== PF92 – Merozoite surface protein P92 in Plasmodium falciparum ==

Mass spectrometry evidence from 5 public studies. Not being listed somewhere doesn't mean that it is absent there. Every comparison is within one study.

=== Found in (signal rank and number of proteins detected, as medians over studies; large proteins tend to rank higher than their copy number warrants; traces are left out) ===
- gametocytes; rank 480 of 4300 (1 study)
- asexual blood stage (Plasmodium falciparum with Homo sapiens); rank 720 of 5900 (1 study)
- cultured cells; rank 770 of 3800 (2 studies, 590 to 940)
- ookinetes; rank 940 of 1400 (1 study)

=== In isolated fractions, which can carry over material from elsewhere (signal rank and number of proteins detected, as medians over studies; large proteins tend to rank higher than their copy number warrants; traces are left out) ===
- gametocytes, 25-35% sucrose fraction; rank 220 of 1600 (1 study)
- gametocytes, 35-45% sucrose fraction; rank 260 of 1700 (1 study)
- gametocytes, 45-60% sucrose fraction; rank 350 of 1700 (1 study)